== Canis lupus ACLY, ATP-citrate synthase ==

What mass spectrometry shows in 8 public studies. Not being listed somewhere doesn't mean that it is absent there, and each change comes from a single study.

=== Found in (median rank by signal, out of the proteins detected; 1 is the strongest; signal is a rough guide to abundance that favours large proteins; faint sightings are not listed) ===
- SI-6 cells (Canis lupus familiaris with Influenza A virus): no. 72 of 1300 (1 study)
- MDCK cells (Canis lupus familiaris with Influenza A virus): no. 78 of 1300 (1 study)
- endothelial colony-forming cells: no. 210 of 7200 (1 study)
- mammary tumor: no. 440 of 2000 (1 study)

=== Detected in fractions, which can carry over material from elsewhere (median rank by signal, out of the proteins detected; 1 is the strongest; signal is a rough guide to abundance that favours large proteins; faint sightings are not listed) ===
- dog uterine stromal cells, extracellular vesicles: no. 83 of 2200 (1 study)
- MDCK cells, extracellular vesicles: no. 110 of 680 (2 studies, 100 to 120)
- adipose-derived mesenchymal stem cells, culture medium: no. 99 of 400 (1 study)
- ileum, mucus: no. 790 of 3100 (1 study)
- cecum, mucus: no. 760 of 2700 (1 study)
- proximal colon, mucus: no. 820 of 3200 (1 study)
- distal colon, mucus: no. 880 of 3600 (1 study)